# Vitis vinifera Glyceraldehyde-3-phosphate dehydrogenase (VIT_14s0068g00680)

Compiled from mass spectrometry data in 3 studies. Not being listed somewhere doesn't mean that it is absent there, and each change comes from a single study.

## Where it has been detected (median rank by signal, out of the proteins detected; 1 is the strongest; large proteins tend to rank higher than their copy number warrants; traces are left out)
- leaf (Vitis vinifera with Grapevine red blotch virus) — rank 3 of 3000 (1 study)
- leaf — rank 3 of 2900 (1 study)
- young leaf — rank 5 of 2400 (1 study)
- young leaf (Vitis vinifera with Grapevine red blotch virus) — rank 5 of 2400 (1 study)
- leaf petiole — rank 64 of 3900 (1 study)
- leaf petiole (Vitis vinifera with Grapevine red blotch virus) — rank 66 of 4000 (1 study)
- berry mesocarp — rank 180 of 1400 (1 study)
- berry skin (Vitis vinifera with Vitis berlandieri with Vitis riparia) — rank 200 of 1000 (1 study)
- berry skin — rank 320 of 1000 (1 study)
- berry skin (Vitis vinifera with Vitis labrusca) — rank 570 of 820 (1 study)

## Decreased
- veraison vs pre-veraison [berry mesocarp of Niagara Rosada grapevine]: 3.4x (n=3)
- post-veraison vs pre-veraison [berry mesocarp of Niagara Rosada grapevine]: 12x (n=3)
- post-veraison vs veraison [berry mesocarp of Niagara Rosada grapevine]: 3.2x (n=3)